Title: LRRC8D Volume-regulated anion channel subunit LRRC8D, Homo sapiens (entries 1 to 158 of 316)

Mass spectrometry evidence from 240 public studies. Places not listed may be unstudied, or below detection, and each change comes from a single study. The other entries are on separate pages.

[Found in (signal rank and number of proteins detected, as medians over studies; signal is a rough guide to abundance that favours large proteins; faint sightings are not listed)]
* BT12 cells	#490 of 2400 (1 study)
* skin tumor	#890 of 6500 (1 study)
* myoblasts (Homo sapiens with Zika virus)	#640 of 3300 (1 study)
* HEK293T cells (Homo sapiens with Severe acute respiratory syndrome coronavirus 2)	#1500 of 5200 (1 study)
* KYSE-270 cells	#2100 of 8300 (1 study)
* SK-MEL-239 cells	#1600 of 4700 (1 study)
* JJN-3 cells	#2300 of 8400 (1 study)
* platelets	#1500 of 3300 (4 studies, 1400 to 1900)
* renal proximal tubular epithelial cells	#2200 of 7500 (1 study)
* renal proximal tubular epithelial cells (Homo sapiens with BK polyomavirus)	#2200 of 7500 (1 study)
* COR-L24 cells	#2500 of 8500 (1 study)
* A549 cells (Homo sapiens with Influenza A virus)	#2600 of 8600 (1 study)
* SCaBER cells	#2100 of 5400 (1 study)
* PEO1 cells	#2400 of 6300 (1 study)
* fibroblasts (Homo sapiens with Human betaherpesvirus 5)	#2600 of 6900 (1 study)
* OECM-1 cells	#2500 of 6700 (1 study)
* D283 Med cells	#3000 of 9600 (1 study)
* NALM-6 cells	#2800 of 8100 (1 study)
* SKM-1 cells	#2400 of 6000 (1 study)
* CD34+ bone marrow cells	#2000 of 4100 (1 study)
* glioblastoma stem cells	#1600 of 2500 (1 study)
* proximal tubular epithelial cells	#2500 of 6400 (1 study)
* Huh7 cells (Homo sapiens with MERS coronavirus)	#2700 of 6900 (1 study)
* BT-20 cells	#3000 of 8100 (1 study)
* AML blasts	#2500 of 5800 (2 studies, 1900 to 3100)
* OVCAR-3 cells	#3100 of 8700 (2 studies, 1500 to 4800)
* OCI-AML3 cells	#2400 of 5200 (2 studies, 1500 to 3300)
* N/TERT-1 keratinocytes	#2800 of 6900 (1 study)
* CD4+ CAR-T cells	#2500 of 5100 (1 study)
* A549 cells (Homo sapiens with Simian adenovirus Y25 with Severe acute respiratory syndrome coronavirus 2)	#2800 of 6400 (1 study)
* SaOS-2 cells	#3000 of 7000 (1 study)
* WaGa cells (Homo sapiens with Merkel cell polyomavirus)	#2300 of 4000 (1 study)
* Ramos cells	#2900 of 6600 (1 study)
* urothelial cells (Homo sapiens with BK polyomavirus)	#3100 of 7500 (1 study)
* LNCaP cells	#3200 of 7600 (2 studies, 2300 to 4000)
* SIG-M5 cells	#2800 of 5800 (1 study)
* H226 cells	#2000 of 3100 (1 study)
* A673 cells	#2900 of 6300 (1 study)
* MDA-MB-468 cells	#3500 of 8800 (2 studies, 2900 to 4000)
* 1321N1 cells	#3900 of 11000 (1 study)
* cultured breast cell line	#3100 of 6900 (1 study)
* urothelial cells	#3200 of 7500 (1 study)
* prefrontal cortex	#3400 of 8500 (1 study)
* HAP1 cells	#3200 of 7100 (7 studies, 2200 to 4200)
* K562 cells	#3300 of 7700 (5 studies, 1700 to 5800)
* OCI-Ly1 cells	#3400 of 7900 (1 study)
* THP-1 cells	#3100 of 6100 (5 studies, 2200 to 4100)
* MV4-11 cells	#3200 of 6700 (5 studies, 2300 to 4700)
* HepG2 cells	#3500 of 7800 (7 studies, 1200 to 5300)
* MKL-1 cells (Homo sapiens with Merkel cell polyomavirus)	#2500 of 3900 (1 study)
* Huh7 cells (Homo sapiens with SARS coronavirus)	#3200 of 6500 (1 study)
* KBM-7 cells	#3500 of 7500 (1 study)
* bladder cancer cell lines	#2800 of 4900 (1 study)
* PL-21 cells	#3100 of 5700 (1 study)
* iPSC-derived macrophages	#3900 of 9100 (1 study)
* SET-2 cells	#3200 of 5900 (1 study)
* ARPE-19 cells	#3700 of 8300 (1 study)
* CD4+ T cells	#3600 of 7700 (1 study)
* AML cells	#3300 of 6300 (2 studies, 3200 to 3400)
* MEG-01 cells	#3600 of 7400 (1 study)
* HEL92.1.7 cells	#3200 of 5800 (1 study)
* aortic smooth muscle cells	#3000 of 5300 (1 study)
* NCI-H929 cells	#3900 of 8500 (1 study)
* iPSC-derived microglia	#3400 of 6500 (1 study)
* cholangiocytes	#3700 of 7500 (1 study)
* HL-60 cells	#3300 of 5700 (3 studies, 1400 to 3600)
* A549 cells (Homo sapiens with Human adenovirus C serotype 5)	#3200 of 5600 (1 study)
* white matter	#3600 of 6900 (1 study)
* iPSC-derived astrocytes	#3400 of 6000 (2 studies, 2400 to 4400)
* ML-2 cells	#3300 of 5800 (1 study)
* HFFF2 cells	#3600 of 6700 (1 study)
* KG-1 cells	#3400 of 6000 (1 study)
* Mono-Mac-6 cells	#3400 of 6000 (1 study)
* kidney tubular epithelial cells	#4200 of 9200 (1 study)
* K029A cells	#3500 of 6300 (1 study)
* MM6 cells	#3400 of 5900 (1 study)
* UT-7 cells	#3400 of 5900 (1 study)
* MM.1S cells	#3700 of 7100 (2 studies, 3100 to 4400)
* fibroblasts	#3800 of 7200 (2 studies, 2500 to 5000)
* iPSC-derived neural cells	#4100 of 8300 (1 study)
* HaCaT cells (Homo sapiens with Human alphaherpesvirus 1)	#3400 of 5800 (1 study)
* blood outgrowth endothelial cells	#4100 of 8300 (1 study)
* PSN1 cells	#4200 of 8900 (1 study)
* liver endothelial cells	#4200 of 8400 (1 study)
* NCI-H660 cells	#4400 of 9500 (1 study)
* bone marrow plasma cells	#3500 of 5900 (1 study)
* pericytes	#3700 of 6500 (1 study)
* MOLM-13 cells	#4000 of 7600 (2 studies, 3300 to 4700)
* Huh7 cells (Homo sapiens with Severe acute respiratory syndrome coronavirus 2)	#4000 of 7600 (1 study)
* lung endothelial cells	#4300 of 8500 (1 study)
* ME-1 cells	#3500 of 5800 (1 study)
* HFFF-TERT fibroblasts (Homo sapiens with human cytomegalovirus)	#3500 of 5800 (1 study)
* HEK293T cells	#3900 of 6900 (2 studies, 2000 to 5700)
* cardiac endothelial cells	#4300 of 8400 (1 study)
* kidney endothelial cells	#4300 of 8500 (1 study)
* induced hepatocytes	#3600 of 5900 (1 study)
* LS174T cells	#3700 of 6000 (1 study)
* GP2d cells	#3700 of 6200 (1 study)
* RC-K8 cells	#4200 of 7800 (1 study)
* A549 cells	#4100 of 7400 (13 studies, middle half 3100 to 5300)
* OCI-AML2 cells	#3500 of 5200 (2 studies, 2700 to 4200)
* iPSC-derived midbrain progenitor cells	#3900 of 6700 (1 study)
* peripheral blood leukemia cells	#3600 of 5700 (2 studies, 3400 to 3900)
* TIG-3 cells	#3900 of 6700 (1 study)
* MCF10A cells	#4300 of 7800 (2 studies, 3200 to 5300)
* aortic endothelial cells	#4500 of 8600 (1 study)
* peripheral blood mononuclear cells	#3800 of 6300 (3 studies, 3800 to 3900)
* SD-1 cells	#3700 of 5700 (1 study)
* brain endothelial cells	#4500 of 8500 (1 study)
* OCI-AML5 cells	#3700 of 5900 (1 study)
* induced neurons	#4200 of 7600 (3 studies, 3600 to 5000)
* A431 cells	#4300 of 8000 (2 studies, 3900 to 4700)
* HaCaT cells	#4500 of 8400 (3 studies, 3300 to 5000)
* HFFF-TERT fibroblasts (Homo sapiens with Vaccinia virus)	#4100 of 6900 (2 studies, 3800 to 4400)
* SW620 cells	#4000 of 6800 (1 study)
* MDA-MB-231 cells	#4700 of 9400 (3 studies, 4300 to 6100)
* SW1463 cells	#4500 of 8600 (1 study)
* NCI-H1568 cells	#4100 of 7200 (1 study)
* Huh7 cells	#4200 of 7500 (4 studies, 2800 to 4700)
* U-937 cells	#3900 of 6400 (3 studies, 3600 to 4300)
* NB4 cells	#3800 of 6000 (1 study)
* HFFF2 cells (Homo sapiens with Human betaherpesvirus 5)	#4100 of 6800 (1 study)
* embryonic stem cells	#4500 of 8100 (4 studies, 4200 to 5700)
* HFFF-TERT fibroblasts	#4200 of 6900 (2 studies, 3800 to 4500)
* MIA PaCa-2 cells	#4200 of 6900 (4 studies, 3300 to 5400)
* peripheral blood AML blasts	#3800 of 5500 (1 study)
* HFFF-TERT fibroblasts (Homo sapiens with Human betaherpesvirus 5)	#4000 of 6200 (1 study)
* pericytes (Homo sapiens with Severe acute respiratory syndrome coronavirus 2)	#4100 of 6500 (1 study)
* dermal fibroblasts	#3900 of 5900 (1 study)
* pericytes (Homo sapiens with Human immunodeficiency virus 1 with Severe acute respiratory syndrome coronavirus 2)	#4100 of 6500 (1 study)
* LM2 cells	#4400 of 7400 (1 study)
* intestinal organoid monolayers (Homo sapiens with microbial community)	#4100 of 6300 (1 study)
* SK-MEL-28 cells	#5300 of 11000 (1 study)
* KG-1a cells	#4000 of 6000 (1 study)
* iPSC-derived astrocytes (Homo sapiens with JC polyomavirus)	#4500 of 7600 (1 study)
* Flp-In T-REx 293 cells	#4800 of 8300 (1 study)
* A549-hACE2 cells (Homo sapiens with Severe acute respiratory syndrome coronavirus 2)	#4300 of 6700 (1 study)
* iPSC-derived neurons	#4700 of 8200 (2 studies, 4200 to 5300)
* SNU-C5 cells (Homo sapiens with Escherichia coli)	#5000 of 9100 (1 study)
* MCF-7 cells	#4600 of 7800 (7 studies, 2300 to 6200)
* liver spheroids	#4100 of 5900 (1 study)
* Kasumi-1 cells	#4100 of 5900 (1 study)
* A549-hACE2 cells	#4400 of 6700 (1 study)
* PC-3 cells	#4900 of 8300 (2 studies, 3600 to 6100)
* HCT116 cells	#5500 of 11000 (1 study)
* placenta barrier model	#4500 of 7000 (1 study)
* U1 cells (Homo sapiens with Human immunodeficiency virus 1)	#4300 of 6400 (1 study)
* A-498 cells	#4600 of 7400 (1 study)
* RKO cells	#4100 of 5900 (1 study)
* OV231 cells	#4600 of 7200 (1 study)
* SNU-C5 cells	#4800 of 8000 (1 study)
* TEX cells	#4400 of 6800 (1 study)
* MEL202 R625G-DEG cells	#4800 of 7900 (1 study)
* Ewing sarcoma cells	#4600 of 7300 (1 study)
* glioma stem cells	#5100 of 8500 (2 studies, 3600 to 6500)
* SKOV3-IP1 cells	#4400 of 6300 (1 study)
* LS180 cells	#5800 of 11000 (1 study)
* osteosarcoma cells	#4700 of 7100 (1 study)